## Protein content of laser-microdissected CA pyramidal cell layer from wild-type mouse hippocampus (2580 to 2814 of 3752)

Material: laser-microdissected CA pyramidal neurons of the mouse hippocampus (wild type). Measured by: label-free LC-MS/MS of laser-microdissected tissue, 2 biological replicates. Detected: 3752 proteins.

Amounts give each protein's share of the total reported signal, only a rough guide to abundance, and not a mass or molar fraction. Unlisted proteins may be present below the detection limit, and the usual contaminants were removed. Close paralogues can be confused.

| Gene | Name | Amount (ppm) | Found in |
| --- | --- | --- | --- |
| Ppp4c | Serine/threonine-protein phosphatase 4 catalytic subunit | 38 | 2/2 |
| Rab2b | Ras-related protein Rab-2B | 38 | 2/2 |
| Prodh | Proline dehydrogenase 1, mitochondrial | 38 | 2/2 |
| Golm1 | Golgi membrane protein 1 | 38 | 2/2 |
| Arhgap35 | Rho GTPase-activating protein 35 | 38 | 2/2 |
| Pex14 | Peroxisomal membrane protein PEX14 | 38 | 2/2 |
| Hexa | Beta-hexosaminidase subunit alpha | 38 | 2/2 |
| Them6 | Protein THEM6 | 38 | 2/2 |
| Fbxo22 | F-box only protein 22 | 38 | 2/2 |
| Sdcbp | Syntenin-1 | 38 | 2/2 |
| Glyr1 | Cytokine-like nuclear factor N-PAC | 38 | 2/2 |
| Atp2c1 | Calcium-transporting ATPase type 2C member 1 | 38 | 2/2 |
| Btbd8 | BTB/POZ domain-containing protein 8 | 37 | 2/2 |
| Eif2b2 | Translation initiation factor eIF2B subunit beta | 37 | 2/2 |
| Diras1 | GTP-binding protein Di-Ras1 | 37 | 2/2 |
| Rabggtb | Geranylgeranyl transferase type-2 subunit beta | 37 | 2/2 |
| Pex5 | Peroxisomal targeting signal 1 receptor | 37 | 2/2 |
| Psd | PH and SEC7 domain-containing protein 1 | 37 | 2/2 |
| Chmp2b | Charged multivesicular body protein 2b | 37 | 2/2 |
| Ssbp1 | Single-stranded DNA-binding protein, mitochondrial | 37 | 2/2 |
| Dpm1 | Dolichol-phosphate mannosyltransferase subunit 1 | 37 | 2/2 |
| Scarb2 | Lysosome membrane protein 2 | 37 | 1/2 |
| Dnajb1 | DnaJ homolog subfamily B member 1 | 37 | 2/2 |
| Snta1 | Alpha-1-syntrophin | 37 | 2/2 |
| Celsr2 | Cadherin EGF LAG seven-pass G-type receptor 2 | 37 | 2/2 |
| Rprd1b | Regulation of nuclear pre-mRNA domain-containing protein 1B | 37 | 2/2 |
| Tesc | Calcineurin B homologous protein 3 | 37 | 2/2 |
| Ik | Protein Red | 37 | 2/2 |
| Sec11a | Signal peptidase complex catalytic subunit SEC11A | 37 | 2/2 |
| Larp4b | La-related protein 4B | 37 | 2/2 |
| Cbr4 | 3-oxoacyl-[acyl-carrier-protein] reductase | 37 | 2/2 |
| Coq8a | Atypical kinase COQ8A, mitochondrial | 37 | 2/2 |
| Vac14 | Protein VAC14 homolog | 37 | 2/2 |
| RtcA | RNA 3'-terminal phosphate cyclase | 37 | 2/2 |
| Bcs1l | Mitochondrial chaperone BCS1 | 37 | 2/2 |
| Timm8a1 | Mitochondrial import inner membrane translocase subunit Tim8 A | 37 | 1/2 |
| Acbd6 | Acyl-CoA-binding domain-containing protein 6 | 37 | 2/2 |
| Apoa4 | Apolipoprotein A-IV | 37 | 2/2 |
| Nt5m | 5'(3')-deoxyribonucleotidase, mitochondrial | 37 | 2/2 |
| Ttc9c | Tetratricopeptide repeat protein 9C | 37 | 2/2 |
| Nsmf | NMDA receptor synaptonuclear signaling and neuronal migration factor | 37 | 2/2 |
| Vps11 | Vacuolar protein sorting-associated protein 11 homolog | 37 | 2/2 |
| Abcb11 | Bile salt export pump | 37 | 1/2 |
| Ube4b | Ubiquitin conjugation factor E4 B | 37 | 2/2 |
| Myg1 | MYG1 exonuclease | 37 | 2/2 |
| Cbx1 | Chromobox protein homolog 1 | 37 | 2/2 |
| Crat | Carnitine O-acetyltransferase | 37 | 2/2 |
| Kcnj6 | G protein-activated inward rectifier potassium channel 2 | 37 | 1/2 |
| Syt7 | Synaptotagmin-7 | 37 | 2/2 |
| Slc6a9 | Sodium- and chloride-dependent glycine transporter 1 | 37 | 2/2 |
| Pex19 | Peroxisomal biogenesis factor 19 | 37 | 2/2 |
| Nln | Neurolysin, mitochondrial | 37 | 2/2 |
| Tusc2 | Tumor suppressor candidate 2 | 36 | 2/2 |
| Pcyt1a | Choline-phosphate cytidylyltransferase A | 36 | 2/2 |
| Kras | GTPase KRas | 36 | 2/2 |
| Ate1 | Arginyl-tRNA--protein transferase 1 | 36 | 2/2 |
| Ncbp1 | Nuclear cap-binding protein subunit 1 | 36 | 2/2 |
| Pakap | PALM2-AKAP2 fusion protein | 36 | 1/2 |
| Adgrl1 | Adhesion G protein-coupled receptor L1 | 36 | 2/2 |
| Pmpcb | Mitochondrial-processing peptidase subunit beta | 36 | 2/2 |
| Naa10 | N-alpha-acetyltransferase 10 | 36 | 2/2 |
| Cetn2 | Centrin-2 | 36 | 2/2 |
| Oxsr1 | Serine/threonine-protein kinase OSR1 | 36 | 2/2 |
| Slc12a2 | Solute carrier family 12 member 2 | 36 | 2/2 |
| Dkk3 | Dickkopf-related protein 3 | 36 | 2/2 |
| Slc25a51 | Mitochondrial nicotinamide adenine dinucleotide transporter SLC25A51 | 36 | 2/2 |
| Shisa7 | Protein shisa-7 | 36 | 2/2 |
| Tomm5 | Mitochondrial import receptor subunit TOM5 homolog | 36 | 2/2 |
| Sin3a | Paired amphipathic helix protein Sin3a | 36 | 2/2 |
| Bcl11a | BCL11 transcription factor A | 36 | 2/2 |
| Golga4 | Golgin subfamily A member 4 | 36 | 2/2 |
| Fyttd1 | UAP56-interacting factor | 36 | 2/2 |
| Gcdh | Glutaryl-CoA dehydrogenase, mitochondrial | 36 | 2/2 |
| Yjefn3 | YjeF N-terminal domain-containing protein 3 | 36 | 2/2 |
| Mrps30 | Large ribosomal subunit protein mL65 | 36 | 2/2 |
| Emc3 | ER membrane protein complex subunit 3 | 36 | 2/2 |
| Dcaf7 | DDB1- and CUL4-associated factor 7 | 36 | 2/2 |
| Tbrg4 | FAST kinase domain-containing protein 4 | 36 | 2/2 |
| Dock10 | Dedicator of cytokinesis protein 10 | 36 | 2/2 |
| Ppp1r1b | Protein phosphatase 1 regulatory subunit 1B | 36 | 2/2 |
| Brox | BRO1 domain-containing protein BROX | 36 | 2/2 |
| Borcs5 | BLOC-1-related complex subunit 5 | 36 | 2/2 |
| Prickle2 | Prickle-like protein 2 | 36 | 2/2 |
| Dagla | Diacylglycerol lipase-alpha | 35 | 2/2 |
| Hsdl1 | Inactive hydroxysteroid dehydrogenase-like protein 1 | 35 | 2/2 |
| Atp9a | Probable phospholipid-transporting ATPase IIA | 35 | 2/2 |
| Ccdc47 | PAT complex subunit CCDC47 | 35 | 2/2 |
| Mmab | Corrinoid adenosyltransferase MMAB | 35 | 2/2 |
| Arhgap32 | Rho GTPase-activating protein 32 | 35 | 2/2 |
| Plch2 | 1-phosphatidylinositol 4,5-bisphosphate phosphodiesterase eta-2 | 35 | 2/2 |
| Tp53bp1 | TP53-binding protein 1 | 35 | 2/2 |
| Mios | GATOR2 complex protein MIOS | 35 | 2/2 |
| Sars2 | Serine--tRNA ligase, mitochondrial | 35 | 2/2 |
| Gpc4 | Glypican-4 | 35 | 2/2 |
| Dus3l | tRNA-dihydrouridine(47) synthase [NAD(P)(+)]-like | 35 | 2/2 |
| Acadsb | Short/branched chain specific acyl-CoA dehydrogenase, mitochondrial | 35 | 1/2 |
| Cdc42bpa | Serine/threonine-protein kinase MRCK alpha | 35 | 2/2 |
| Rptor | Regulatory-associated protein of mTOR | 35 | 2/2 |
| Selenbp1/Selenbp2 | Methanethiol oxidase | 35 | 2/2 |
| Arfgef1 | Brefeldin A-inhibited guanine nucleotide-exchange protein 1 | 35 | 2/2 |
| Clcn3 | H(+)/Cl(-) exchange transporter 3 | 35 | 2/2 |
| Pde12 | 2',5'-phosphodiesterase 12 | 35 | 1/2 |
| Fyn | Tyrosine-protein kinase Fyn | 35 | 2/2 |
| Pon2 | Serum paraoxonase/arylesterase 2 | 35 | 2/2 |
| Ric8a | Chaperone Ric-8A | 35 | 2/2 |
| Aspa | Aspartoacylase | 35 | 2/2 |
| Afdn | Afadin | 35 | 2/2 |
| Efr3b | Protein EFR3 homolog B | 35 | 2/2 |
| Ccdc93 | Coiled-coil domain-containing protein 93 | 35 | 2/2 |
| Qki | KH domain-containing RNA-binding protein QKI | 35 | 2/2 |
| Stim1 | Stromal interaction molecule 1 | 35 | 2/2 |
| Sik3 | Serine/threonine-protein kinase SIK3 | 35 | 2/2 |
| Rp2 | Protein XRP2 | 34 | 2/2 |
| Rasgrf2 | Ras-specific guanine nucleotide-releasing factor 2 | 34 | 2/2 |
| Usp39 | Ubiquitin carboxyl-terminal hydrolase 39 | 34 | 2/2 |
| Ss18l1 | Calcium-responsive transactivator | 34 | 2/2 |
| Tbc1d17 | TBC1 domain family member 17 | 34 | 2/2 |
| Ak2 | Adenylate kinase 2, mitochondrial | 34 | 2/2 |
| Aarsd1 | Alanyl-tRNA editing protein Aarsd1 | 34 | 2/2 |
| Polr2e | DNA-directed RNA polymerases I, II, and III subunit RPABC1 | 34 | 2/2 |
| Tjp1 | Tight junction protein 1 | 34 | 2/2 |
| Hikeshi | Protein Hikeshi | 34 | 2/2 |
| Mta3 | Metastasis-associated protein MTA3 | 34 | 2/2 |
| Hmgcs1 | Hydroxymethylglutaryl-CoA synthase, cytoplasmic | 34 | 2/2 |
| Mtmr1 | Phosphatidylinositol-3-phosphate phosphatase MTMR1 | 34 | 2/2 |
| Cnn3 | Calponin-3 | 34 | 2/2 |
| Ggct | Gamma-glutamylcyclotransferase | 34 | 2/2 |
| Slc9a1 | Sodium/hydrogen exchanger 1 | 34 | 2/2 |
| Supt5h | Transcription elongation factor SPT5 | 34 | 2/2 |
| Emc4 | ER membrane protein complex subunit 4 | 34 | 2/2 |
| Asphd2 | Aspartate beta-hydroxylase domain-containing protein 2 | 34 | 2/2 |
| Gart | Trifunctional purine biosynthetic protein adenosine-3 | 34 | 2/2 |
| Sec31b | Protein transport protein Sec31B | 34 | 2/2 |
| Metap1 | Methionine aminopeptidase 1 | 34 | 2/2 |
| Kcnd2 | A-type voltage-gated potassium channel KCND2 | 34 | 2/2 |
| Ggps1 | Geranylgeranyl pyrophosphate synthase | 34 | 2/2 |
| Dis3l2 | DIS3-like exonuclease 2 | 34 | 2/2 |
| Bzw2 | eIF5-mimic protein 1 | 34 | 2/2 |
| Ybx1 | Y-box-binding protein 1 | 34 | 2/2 |
| Mecr | Enoyl-[acyl-carrier-protein] reductase, mitochondrial | 34 | 2/2 |
| Pja2 | E3 ubiquitin-protein ligase Praja-2 | 34 | 2/2 |
| Fah | Fumarylacetoacetase | 34 | 2/2 |
| Serinc1 | Serine incorporator 1 | 34 | 2/2 |
| Prc1 | Protein regulator of cytokinesis 1 | 34 | 1/2 |
| Cd2bp2 | CD2 antigen cytoplasmic tail-binding protein 2 | 34 | 2/2 |
| Cstf1 | Cleavage stimulation factor subunit 1 | 34 | 2/2 |
| Tmem11 | Transmembrane protein 11, mitochondrial | 34 | 2/2 |
| Ube2j1 | Ubiquitin-conjugating enzyme E2 J1 | 33 | 2/2 |
| Apool | MICOS complex subunit Mic27 | 33 | 1/2 |
| Csnk1a1 | Casein kinase I isoform alpha | 33 | 2/2 |
| Hid1 | Protein HID1 | 33 | 2/2 |
| Wdr11 | WD repeat-containing protein 11 | 33 | 2/2 |
| Zer1 | Protein zer-1 homolog | 33 | 2/2 |
| Calcoco1 | Calcium-binding and coiled-coil domain-containing protein 1 | 33 | 2/2 |
| Poldip3 | Polymerase delta-interacting protein 3 | 33 | 2/2 |
| Nit2 | Omega-amidase NIT2 | 33 | 2/2 |
| Gpx1 | Glutathione peroxidase 1 | 33 | 2/2 |
| Armc8 | Armadillo repeat-containing protein 8 | 33 | 2/2 |
| Pcyox1l | Prenylcysteine oxidase 1-like | 33 | 1/2 |
| Vps33a | Vacuolar protein sorting-associated protein 33A | 33 | 2/2 |
| Dlgap2 | Disks large-associated protein 2 | 33 | 2/2 |
| Vti1a | Vesicle transport through interaction with t-SNAREs homolog 1A | 33 | 2/2 |
| Slit1 | Slit homolog 1 protein | 33 | 2/2 |
| Cpne2 | Copine-2 | 33 | 2/2 |
| Polr2a | DNA-directed RNA polymerase II subunit RPB1 | 33 | 2/2 |
| Pcdhga4 | Protocadherin gamma-A4 | 33 | 2/2 |
| Ufsp2 | Ufm1-specific protease 2 | 33 | 2/2 |
| Bola1 | BolA-like protein 1 | 33 | 2/2 |
| Ndufb2 | NADH dehydrogenase [ubiquinone] 1 beta subcomplex subunit 2, mitochondrial | 33 | 1/2 |
| Prkag2 | 5'-AMP-activated protein kinase subunit gamma-2 | 33 | 2/2 |
| Rab23 | Ras-related protein Rab-23 | 33 | 2/2 |
| Tmco1 | Calcium load-activated calcium channel | 33 | 2/2 |
| Exoc7 | Exocyst complex component 7 | 33 | 2/2 |
| Crhbp | Corticotropin-releasing factor-binding protein | 32 | 2/2 |
| Rras2 | Ras-related protein R-Ras2 | 32 | 2/2 |
| Rps6ka5 | Ribosomal protein S6 kinase alpha-5 | 32 | 2/2 |
| Neurod2 | Neurogenic differentiation factor 2 | 32 | 2/2 |
| Gdpgp1 | GDP-D-glucose phosphorylase 1 | 32 | 2/2 |
| Jup | Junction plakoglobin | 32 | 2/2 |
| Prpf3 | U4/U6 small nuclear ribonucleoprotein Prp3 | 32 | 2/2 |
| Ctif | CBP80/20-dependent translation initiation factor | 32 | 2/2 |
| Prpf31 | U4/U6 small nuclear ribonucleoprotein Prp31 | 32 | 2/2 |
| Srrm1 | Serine/arginine repetitive matrix protein 1 | 32 | 2/2 |
| Asphd1 | Aspartate beta-hydroxylase domain-containing protein 1 | 32 | 2/2 |
| Cdkl5 | Cyclin-dependent kinase-like 5 | 32 | 2/2 |
| Rab11fip2 | Rab11 family-interacting protein 2 | 32 | 2/2 |
| Pgm3 | Phosphoacetylglucosamine mutase | 32 | 2/2 |
| Nudt11/Nudt10 | Diphosphoinositol polyphosphate phosphohydrolase 3-beta | 32 | 2/2 |
| Lamp5 | Lysosome-associated membrane glycoprotein 5 | 32 | 1/2 |
| C1qc | Complement C1q subcomponent subunit C | 32 | 2/2 |
| Mob4 | MOB-like protein phocein | 32 | 2/2 |
| Ankrd17 | Ankyrin repeat domain-containing protein 17 | 32 | 2/2 |
| Tubg1 | Tubulin gamma-1 chain | 32 | 2/2 |
| Map7 | Ensconsin | 32 | 2/2 |
| Myo6 | Unconventional myosin-VI | 32 | 2/2 |
| Cfdp1 | Craniofacial development protein 1 | 32 | 2/2 |
| Slc27a1 | Long-chain fatty acid transport protein 1 | 32 | 2/2 |
| Map2k6 | Dual specificity mitogen-activated protein kinase kinase 6 | 32 | 2/2 |
| Ksr1 | Kinase suppressor of Ras 1 | 32 | 2/2 |
| Impdh2 | Inosine-5'-monophosphate dehydrogenase 2 | 32 | 2/2 |
| Osbpl6 | Oxysterol-binding protein-related protein 6 | 32 | 2/2 |
| Spryd7 | SPRY domain-containing protein 7 | 32 | 2/2 |
| Camk2d | Calcium/calmodulin-dependent protein kinase type II subunit delta | 32 | 2/2 |
| Jph3 | Junctophilin-3 | 32 | 2/2 |
| Pak3 | Serine/threonine-protein kinase PAK 3 | 32 | 2/2 |
| Mybbp1a | Myb-binding protein 1A | 32 | 2/2 |
| Nup43 | Nucleoporin Nup43 | 31 | 2/2 |
| Ephb3 | Ephrin type-B receptor 3 | 31 | 2/2 |
| Sipa1l1 | Signal-induced proliferation-associated 1-like protein 1 | 31 | 2/2 |
| Ankmy2 | Ankyrin repeat and MYND domain-containing protein 2 | 31 | 2/2 |
| Kifap3 | Kinesin-associated protein 3 | 31 | 2/2 |
| L2hgdh | L-2-hydroxyglutarate dehydrogenase, mitochondrial | 31 | 2/2 |
| Nck2 | Cytoplasmic protein NCK2 | 31 | 2/2 |
| Dkc1 | H/ACA ribonucleoprotein complex subunit DKC1 | 31 | 2/2 |
| Tmem87a | Transmembrane protein 87A | 31 | 2/2 |
| Flad1 | FAD synthase | 31 | 2/2 |
| Ctnnd1 | Catenin delta-1 | 31 | 2/2 |
| Hspa13 | Heat shock 70 kDa protein 13 | 31 | 2/2 |
| Mark1 | Serine/threonine-protein kinase MARK1 | 31 | 2/2 |
| Bckdha | 2-oxoisovalerate dehydrogenase subunit alpha, mitochondrial | 31 | 2/2 |
| Q91V76 | Ester hydrolase C11orf54 homolog | 31 | 2/2 |
| Sord | Sorbitol dehydrogenase | 31 | 2/2 |
| Pgbd5 | PiggyBac transposable element-derived protein 5 | 31 | 2/2 |
| Ubfd1 | Ubiquitin domain-containing protein UBFD1 | 31 | 2/2 |
| Nf1 | Neurofibromin | 31 | 2/2 |
| Ass1 | Argininosuccinate synthase | 31 | 2/2 |
| Cmpk2 | UMP-CMP kinase 2, mitochondrial | 31 | 2/2 |
| Hdac6 | Protein deacetylase HDAC6 | 31 | 2/2 |
| Ergic2 | Endoplasmic reticulum-Golgi intermediate compartment protein 2 | 31 | 1/2 |
| Nup98 | Nuclear pore complex protein Nup98-Nup96 | 31 | 2/2 |
| Cdk14 | Cyclin-dependent kinase 14 | 31 | 2/2 |
| Clcn6 | H(+)/Cl(-) exchange transporter 6 | 31 | 2/2 |
| Nacc1 | Nucleus accumbens-associated protein 1 | 31 | 2/2 |
| Clcn4 | H(+)/Cl(-) exchange transporter 4 | 31 | 2/2 |
| Mbnl2/Mbnl1 | Muscleblind-like protein 2 | 31 | 2/2 |